Cep83 – Centrosomal protein of 83 kDa in Mus musculus

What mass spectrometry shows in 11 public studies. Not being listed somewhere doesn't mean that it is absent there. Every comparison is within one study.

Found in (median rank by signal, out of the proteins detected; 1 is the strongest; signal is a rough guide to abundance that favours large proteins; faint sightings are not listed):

- alveolar type 2 cells	rank 1900 of 3700 (1 study)
- glomerulus	rank 2700 of 6300 (1 study)
- Th17 cells	rank 2700 of 6000 (1 study)
- peritoneal mast cells	rank 2700 of 4700 (1 study)
- cytotoxic T cells	rank 3300 of 6600 (1 study)
- astrocytes	rank 3600 of 6200 (1 study)
- spermatocytes	rank 4000 of 7000 (1 study)
- round spermatids	rank 4700 of 7000 (1 study)
- pluripotent stem cells	rank 4800 of 7000 (1 study)
- spermatogonia	rank 4900 of 7300 (1 study)
- embryonic fibroblasts	rank 5200 of 7700 (1 study)
- blood progenitor cells	rank 5500 of 8300 (1 study)

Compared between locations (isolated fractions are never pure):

- mouse neural stem cells | nucleus vs whole cell input | 3.1-fold higher (n=4)